**Os02g0265400 – Vacuolar protein sorting-associated protein 29 in Oryza sativa**

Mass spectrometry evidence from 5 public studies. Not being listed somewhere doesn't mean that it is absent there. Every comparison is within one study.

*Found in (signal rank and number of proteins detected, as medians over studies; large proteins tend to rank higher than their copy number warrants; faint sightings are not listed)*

- shoot (Oryza sativa with Rhizoctonia solani) | no. 1400 of 4300 (1 study)
- seedling | no. 1500 of 4200 (1 study)
- shoot | no. 1500 of 4300 (1 study)
- leaf | no. 2400 of 7500 (3 studies, 1900 to 3100)
- seed | no. 2400 of 6000 (1 study)